pckA, phosphoenolpyruvate carboxykinase, Salmonella enterica [FQ312003.1_prot_CBW19562.1_3472]

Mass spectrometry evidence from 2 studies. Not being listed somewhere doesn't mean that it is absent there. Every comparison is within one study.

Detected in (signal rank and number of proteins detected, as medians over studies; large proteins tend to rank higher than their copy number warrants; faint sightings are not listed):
cultured cells	no. 14 of 1600 (2 studies, 8 to 21)

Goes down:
1 mM 3-methylindole vs mock — Salmonella enterica serovar Typhimurium SL1344 cultures grown in LB 0.3 M NaCl for 4 h — 1.4× (n=4)
1 mM 6-methylindole vs mock — Salmonella enterica serovar Typhimurium SL1344 cultures grown in LB 0.3 M NaCl for 4 h — 1.5× (n=4)
1 mM 7-methylindole vs mock — Salmonella enterica serovar Typhimurium SL1344 cultures grown in LB 0.3 M NaCl for 4 h — 1.5× (n=4)